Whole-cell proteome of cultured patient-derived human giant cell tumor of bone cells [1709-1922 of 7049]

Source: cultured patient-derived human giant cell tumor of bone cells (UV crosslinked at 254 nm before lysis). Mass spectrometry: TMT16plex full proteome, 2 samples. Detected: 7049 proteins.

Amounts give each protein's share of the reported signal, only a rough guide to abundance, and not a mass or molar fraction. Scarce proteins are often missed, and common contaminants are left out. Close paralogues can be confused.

rank	gene	accession	name	abundance (%)
1709	UQCRB	P14927	Cytochrome b-c1 complex subunit 7	0.016
1710	MAGOH	P61326	Protein mago nashi homolog	0.016
1711	OSBPL8	Q9BZF1	Oxysterol-binding protein-related protein 8	0.016
1712	CRTAP	O75718	Cartilage-associated protein	0.016
1713	NOL7	Q9UMY1	U3 small nucleolar RNA-associated protein NOL7	0.016
1714	ASH2L	F5H8F7	Set1/Ash2 histone methyltransferase complex subunit ASH2	0.016
1715	TTLL12	Q14166	Tubulin--tyrosine ligase-like protein 12	0.016
1716	TLN2	Q9Y4G6	Talin-2	0.016
1717	YWHAQ	P27348	14-3-3 protein theta	0.016
1718	AHCYL1	O43865	S-adenosylhomocysteine hydrolase-like protein 1	0.016
1719	PRPF3	O43395	U4/U6 small nuclear ribonucleoprotein Prp3	0.016
1720	OGDH	Q02218	2-oxoglutarate dehydrogenase complex component E1	0.016
1721	LSM4	Q9Y4Z0	U6 snRNA-associated Sm-like protein LSm4	0.016
1722	EPS8	Q12929	Epidermal growth factor receptor kinase substrate 8	0.016
1723	EHBP1L1	Q8N3D4	EH domain-binding protein 1-like protein 1	0.016
1724	MLEC	F5H1S8	Malectin	0.016
1725	STT3B	Q8TCJ2	Dolichyl-diphosphooligosaccharide--protein glycosyltransferase subunit STT3B	0.016
1726	CDK7	P50613	Cyclin-dependent kinase 7	0.016
1727	RPS17	A0A075B716	40S ribosomal protein S17	0.016
1728	ACOX1	Q15067	Peroxisomal acyl-coenzyme A oxidase 1	0.016
1729	DPYSL3	Q14195	Dihydropyrimidinase-related protein 3	0.016
1730	PSMD14	O00487	26S proteasome non-ATPase regulatory subunit 14	0.016
1731	NUP35	Q8NFH5	Nucleoporin NUP35	0.016
1732	USP8	P40818	Ubiquitin carboxyl-terminal hydrolase 8	0.016
1733	RPL10	P27635	Large ribosomal subunit protein uL16	0.016
1734	HBS1L	Q9Y450	HBS1-like protein	0.016
1735	ATG3	Q9NT62	Ubiquitin-like-conjugating enzyme ATG3	0.016
1736	FKBP9	O95302	Peptidyl-prolyl cis-trans isomerase FKBP9	0.016
1737	FMNL1	O95466	Formin-like protein 1	0.016
1738	PRKAR2A	P13861	cAMP-dependent protein kinase type II-alpha regulatory subunit	0.016
1739	DICER1	Q9UPY3	Endoribonuclease Dicer	0.016
1740	XRCC1	F5H8D7	DNA repair protein XRCC1	0.016
1741	BRD4	O60885	Bromodomain-containing protein 4	0.016
1742	ATRX	P46100	Transcriptional regulator ATRX	0.016
1743	CCDC93	F8W9X7	Coiled-coil domain-containing protein 93	0.016
1744	SLAIN2	D6RIF6	SLAIN motif-containing protein 2	0.016
1745	DIP2B	Q9P265	Disco-interacting protein 2 homolog B	0.016
1746	CMAS	Q8NFW8	N-acylneuraminate cytidylyltransferase	0.016
1747	C11orf58	E9PM92	Small acidic protein	0.016
1748	PIK3C2A	O00443	Phosphatidylinositol 4-phosphate 3-kinase C2 domain-containing subunit alpha	0.016
1749	OGFOD1	A0A0A0MTR2	Prolyl 3-hydroxylase OGFOD1	0.016
1750	BSG	P35613	Basigin	0.016
1751	SNRPGP15	A8MWD9	Putative small nuclear ribonucleoprotein G-like protein 15	0.016
1752	CDC40	O60508	Pre-mRNA-processing factor 17	0.016
1753	KHDRBS1	Q07666	KH domain-containing, RNA-binding, signal transduction-associated protein 1	0.016
1754	CEMIP2	Q9UHN6	Cell surface hyaluronidase CEMIP2	0.016
1755	NIPBL	Q6KC79	Nipped-B-like protein	0.015
1756	MRPS27	G5EA06	28S ribosomal protein S27, mitochondrial	0.015
1757	UBXN1	E9PJ81	UBX domain-containing protein 1	0.015
1758	EEF2K	O00418	Eukaryotic elongation factor 2 kinase	0.015
1759	GSDME	O60443	Gasdermin-E	0.015
1760	NT5DC2	Q9H857	5'-nucleotidase domain-containing protein 2	0.015
1761	PSMB4	P28070	Proteasome subunit beta type-4	0.015
1762	CC2D1B	Q5T0F9	Coiled-coil and C2 domain-containing protein 1B	0.015
1763	RSU1	Q15404	Ras suppressor protein 1	0.015
1764	PPP6R3	E9PKF6	Serine/threonine-protein phosphatase 6 regulatory subunit 3	0.015
1765	PNN	Q9H307	Pinin	0.015
1766	IST1	P53990	IST1 homolog	0.015
1767	ACTR1A	P61163	Alpha-centractin	0.015
1768	FKBP15	A0A0A0MT60	FK506-binding protein 15	0.015
1769	MRPL47	Q9HD33	Large ribosomal subunit protein uL29m	0.015
1770	ZPR1	H7C0E5	Zinc finger protein ZPR1	0.015
1771	ITSN1	Q15811	Intersectin-1	0.015
1772	HCLS1	E7EVW7	Hematopoietic lineage cell-specific protein	0.015
1773	UBE4B	O95155	Ubiquitin conjugation factor E4 B	0.015
1774	RMDN3	Q96TC7	Regulator of microtubule dynamics protein 3	0.015
1775	CTNNBL1	A0A087WUB9	Beta-catenin-like protein 1	0.015
1776	ARFGAP1	F8VWH9	ADP-ribosylation factor GTPase-activating protein 1	0.015
1777	MAP7D3	Q8IWC1	MAP7 domain-containing protein 3	0.015
1778	PEBP1	P30086	Phosphatidylethanolamine-binding protein 1	0.015
1779	MPDZ	F5H1U9	Multiple PDZ domain protein	0.015
1780	UBXN7	O94888	UBX domain-containing protein 7	0.015
1781	ORC2	Q13416	Origin recognition complex subunit 2	0.015
1782	RANBP3	B7Z7F3	Ran-binding protein 3	0.015
1783	RAB2A	P61019	Ras-related protein Rab-2A	0.015
1784	NDUFA10	A0A087WXC5	NADH dehydrogenase [ubiquinone] 1 alpha subcomplex subunit 10, mitochondrial	0.015
1785	EIF2B5	E9PC74	Translation initiation factor eIF-2B subunit epsilon	0.015
1786	CRKL	P46109	Crk-like protein	0.015
1787	EHD2	Q9NZN4	EH domain-containing protein 2	0.015
1788	ATP1B1	P05026	Sodium/potassium-transporting ATPase subunit beta-1	0.015
1789	UBR7	Q8N806	Putative E3 ubiquitin-protein ligase UBR7	0.015
1790	PDXK	F2Z2Y4	Pyridoxal kinase	0.015
1791	GPX4	A0A087WT12	Glutathione peroxidase	0.015
1792	THYN1	Q9P016	Thymocyte nuclear protein 1	0.015
1793	NF1	P21359	Neurofibromin	0.015
1794	ASAP1	A0A0A0MRE5	Arf-GAP with SH3 domain, ANK repeat and PH domain-containing protein 1	0.015
1795	PI4K2A	Q9BTU6	Phosphatidylinositol 4-kinase type 2-alpha	0.015
1796	ELAC2	Q9BQ52	Zinc phosphodiesterase ELAC protein 2	0.015
1797	SEC24B	O95487	Protein transport protein Sec24B	0.015
1798	MTR	Q99707	Methionine synthase	0.015
1799	COL5A2	P05997	Collagen alpha-2(V) chain	0.015
1800	RNH1	P13489	Ribonuclease inhibitor	0.015
1801	RBM27	Q9P2N5	RNA-binding protein 27	0.015
1802	FKBP8	Q14318	Peptidyl-prolyl cis-trans isomerase FKBP8	0.015
1803	AATF	Q9NY61	Protein AATF	0.015
1804	CCDC86	Q9H6F5	Coiled-coil domain-containing protein 86	0.015
1805	GABPA	Q06546	GA-binding protein alpha chain	0.015
1806	ACAP2	Q15057	Arf-GAP with coiled-coil, ANK repeat and PH domain-containing protein 2	0.015
1807	RRP1	P56182	Ribosomal RNA processing protein 1 homolog A	0.015
1808	BIN1	O00499	Myc box-dependent-interacting protein 1	0.015
1809	CDK11B	A0A0D9SEI3	Cyclin-dependent kinase 11B	0.015
1810	RPL7L1	Q6DKI1	Ribosomal protein uL30-like	0.015
1811	PSMB7	Q99436	Proteasome subunit beta type-7	0.015
1812	TAB1	Q15750	TGF-beta-activated kinase 1 and MAP3K7-binding protein 1	0.015
1813	YBX1	P67809	Y-box-binding protein 1	0.015
1814	LPP	Q93052	Lipoma-preferred partner	0.015
1815	SLC4A7	Q9Y6M7	Sodium bicarbonate cotransporter 3	0.015
1816	PYCR2	Q96C36	Pyrroline-5-carboxylate reductase 2	0.015
1817	STRN	O43815	Striatin	0.015
1818	MYDGF	Q969H8	Myeloid-derived growth factor	0.015
1819	CDK5RAP3	Q96JB5	CDK5 regulatory subunit-associated protein 3	0.015
1820	CEP55	Q53EZ4	Centrosomal protein of 55 kDa	0.015
1821	HSDL2	Q6YN16	Hydroxysteroid dehydrogenase-like protein 2	0.015
1822	EPHX1	P07099	Epoxide hydrolase 1	0.015
1823	THOC3	Q96J01	THO complex subunit 3	0.015
1824	COPE	A0A087X0I4	Coatomer subunit epsilon	0.015
1825	PRKAR1A	P10644	cAMP-dependent protein kinase type I-alpha regulatory subunit	0.015
1826	RAB34	P0DI83	Ras-related protein Rab-34, isoform NARR	0.015
1827	HLTF	A0A0C4DGA6	Helicase-like transcription factor	0.015
1828	TRA2A	Q13595	Transformer-2 protein homolog alpha	0.015
1829	PSMD4	P55036	26S proteasome non-ATPase regulatory subunit 4	0.015
1830	ITGA6	P23229	Integrin alpha-6	0.015
1831	EXOC7	A0A0A0MSB8	Exocyst complex component 7	0.015
1832	CIRBP	Q14011	Cold-inducible RNA-binding protein	0.015
1833	WDR48	Q8TAF3	WD repeat-containing protein 48	0.015
1834	TFIP11	Q9UBB9	Tuftelin-interacting protein 11	0.015
1835	RABGGTA	Q92696	Geranylgeranyl transferase type-2 subunit alpha	0.015
1836	POLR1C	O15160	DNA-directed RNA polymerases I and III subunit RPAC1	0.015
1837	BRIX1	Q8TDN6	Ribosome biogenesis protein BRX1 homolog	0.015
1838	ESF1	Q9H501	ESF1 homolog	0.015
1839	ALDH16A1	Q8IZ83	Aldehyde dehydrogenase family 16 member A1	0.015
1840	CHD1	O14646	Chromodomain-helicase-DNA-binding protein 1	0.015
1841	CPSF3	Q9UKF6	Cleavage and polyadenylation specificity factor subunit 3	0.015
1842	EPB41L3	A0A0A0MRA8	Band 4.1-like protein 3	0.015
1843	ARHGEF7	B1ALK7	Rho guanine nucleotide exchange factor 7	0.015
1844	COL1A2	A0A087WTA8	Collagen alpha-2(I) chain	0.015
1845	RPRD2	Q5VT52	Regulation of nuclear pre-mRNA domain-containing protein 2	0.015
1846	RRP7A	Q9Y3A4	Ribosomal RNA-processing protein 7 homolog A	0.015
1847	SORBS3	O60504	Vinexin	0.015
1848	AKAP12	Q02952	A-kinase anchor protein 12	0.015
1849	NCOR1	O75376	Nuclear receptor corepressor 1	0.015
1850	KRR1	Q13601	KRR1 small subunit processome component homolog	0.015
1851	COX7A2	D6RIE3	Cytochrome c oxidase subunit 7A2, mitochondrial	0.015
1852	TUT1	F5H0R1	Speckle targeted PIP5K1A-regulated poly(A) polymerase	0.015
1853	FANCD2	Q9BXW9	Fanconi anemia group D2 protein	0.015
1854	HSPE1	P61604	10 kDa heat shock protein, mitochondrial	0.015
1855	BPTF	Q12830	Nucleosome-remodeling factor subunit BPTF	0.015
1856	ABCB7	A0A087WW65	ATP-binding cassette sub-family B member 7, mitochondrial	0.015
1857	RCOR1	Q9UKL0	REST corepressor 1	0.015
1858	GOLGA5	Q8TBA6	Golgin subfamily A member 5	0.015
1859	EIF4H	Q15056	Eukaryotic translation initiation factor 4H	0.015
1860	NDUFAF2	Q8N183	NADH dehydrogenase [ubiquinone] 1 alpha subcomplex assembly factor 2	0.015
1861	DNAJB1	P25685	DnaJ homolog subfamily B member 1	0.015
1862	EIF2B2	P49770	Translation initiation factor eIF2B subunit beta	0.015
1863	ADRM1	Q16186	Proteasomal ubiquitin receptor ADRM1	0.015
1864	MRPS23	Q9Y3D9	Small ribosomal subunit protein mS23	0.015
1865	RPS6KA1	E9PGT3	Ribosomal protein S6 kinase	0.015
1866	PANK4	Q9NVE7	4'-phosphopantetheine phosphatase	0.015
1867	TASOR	Q9UK61	Protein TASOR	0.014
1868	LIG3	K7EQB6	DNA ligase 3	0.014
1869	MRPL15	Q9P015	Large ribosomal subunit protein uL15m	0.014
1870	SLFN5	Q08AF3	Schlafen family member 5	0.014
1871	MAPKAPK2	P49137	MAP kinase-activated protein kinase 2	0.014
1872	MAN2B1	O00754	Lysosomal alpha-mannosidase	0.014
1873	RNASEH2B	A0A087WXR7	Ribonuclease H2 subunit B	0.014
1874	NHERF2	Q15599	Na(+)/H(+) exchange regulatory cofactor NHE-RF2	0.014
1875	INTS7	Q9NVH2	Integrator complex subunit 7	0.014
1876	UQCR10	Q9UDW1	Cytochrome b-c1 complex subunit 9	0.014
1877	MAP4K4	A0A0D9SEY1	Mitogen-activated protein kinase kinase kinase kinase 4	0.014
1878	MPST	P25325	3-mercaptopyruvate sulfurtransferase	0.014
1879	GNL1	P36915	Guanine nucleotide-binding protein-like 1	0.014
1880	PKN1	Q16512	Serine/threonine-protein kinase N1	0.014
1881	MRPS26	Q9BYN8	Small ribosomal subunit protein mS26	0.014
1882	PIGT	Q969N2	GPI-anchor transamidase component PIGT	0.014
1883	BAG2	O95816	BAG family molecular chaperone regulator 2	0.014
1884	MAP1A	E9PGC8	Microtubule-associated protein 1A	0.014
1885	WDR33	Q9C0J8	pre-mRNA 3' end processing protein WDR33	0.014
1886	RAD23B	P54727	UV excision repair protein RAD23 homolog B	0.014
1887	FABP5	Q01469	Fatty acid-binding protein 5	0.014
1888	SCO1	J3QL56	Protein SCO1 homolog, mitochondrial	0.014
1889	MRPS22	G5E9V5	28S ribosomal protein S22, mitochondrial	0.014
1890	GNPAT	O15228	Dihydroxyacetone phosphate acyltransferase	0.014
1891	EMG1	Q92979	Ribosomal RNA small subunit methyltransferase NEP1	0.014
1892	YTHDF2	A0A087WXZ3	YTH domain-containing family protein 2	0.014
1893	PURB	Q96QR8	Transcriptional regulator protein Pur-beta	0.014
1894	IDI1	Q13907	Isopentenyl-diphosphate Delta-isomerase 1	0.014
1895	TARDBP	Q13148	TAR DNA-binding protein 43	0.014
1896	TRPV2	Q9Y5S1	Transient receptor potential cation channel subfamily V member 2	0.014
1897	NOP53	Q9NZM5	Ribosome biogenesis protein NOP53	0.014
1898	NELFB	Q8WX92	Negative elongation factor B	0.014
1899	RUFY1	Q96T51	RUN and FYVE domain-containing protein 1	0.014
1900	YTHDF3	A0A024R7W5	YTH domain family, member 3, isoform CRA_a	0.014
1901	ELMO2	Q5JVZ5	Engulfment and cell motility protein 2	0.014
1902	NDUFB10	O96000	NADH dehydrogenase [ubiquinone] 1 beta subcomplex subunit 10	0.014
1903	PSMB1	P20618	Proteasome subunit beta type-1	0.014
1904	STXBP1	P61764	Syntaxin-binding protein 1	0.014
1905	TAOK3	Q9H2K8	Serine/threonine-protein kinase TAO3	0.014
1906	FYCO1	Q9BQS8	FYVE and coiled-coil domain-containing protein 1	0.014
1907	TTC4	O95801	Tetratricopeptide repeat protein 4	0.014
1908	EPS15	P42566	Epidermal growth factor receptor substrate 15	0.014
1909	STAM2	O75886	Signal transducing adapter molecule 2	0.014
1910	PRKAG1	F8VYY9	5'-AMP-activated protein kinase subunit gamma-1	0.014
1911	NAV1	Q8NEY1	Neuron navigator 1	0.014
1912	ARAP1	Q96P48	Arf-GAP with Rho-GAP domain, ANK repeat and PH domain-containing protein 1	0.014
1913	CHD8	Q9HCK8	Chromodomain-helicase-DNA-binding protein 8	0.014
1914	LYPLAL1	Q5VWZ2	Lysophospholipase-like protein 1	0.014
1915	COG3	Q96JB2	Conserved oligomeric Golgi complex subunit 3	0.014
1916	CWC22	Q9HCG8	Pre-mRNA-splicing factor CWC22 homolog	0.014
1917	SMTN	A0A087X1R1	Smoothelin	0.014
1918	DAZAP1	K7EK33	DAZ-associated protein 1	0.014
1919	FPGT	O14772	Fucose-1-phosphate guanylyltransferase	0.014
1920	BYSL	Q13895	Bystin	0.014
1921	PAFAH1B2	P68402	Platelet-activating factor acetylhydrolase IB subunit alpha2	0.014
1922	CASP7	P55210	Caspase-7	0.014